== Bordetella pertussis BP0665 – Thymidine diphosphoglucose 4,6-dehydratase [Q7VRZ4] ==

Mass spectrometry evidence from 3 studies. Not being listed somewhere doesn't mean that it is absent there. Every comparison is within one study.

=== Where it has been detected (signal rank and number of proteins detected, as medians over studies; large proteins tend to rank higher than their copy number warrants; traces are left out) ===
• cultured cells [#1000 of 1900 (2 studies, 870 to 1200)]

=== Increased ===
• Bordetella pertussis Tohama I cultured in Steiner-Scholte medium; hfq deletion vs wild type, both in iron-replete medium: quantified only in hfq mutant iron-replete (n=4)
• Bordetella pertussis Tohama I cultured in Steiner-Scholte medium; hfq deletion vs wild type, both in iron-depleted medium: 47x (n=4)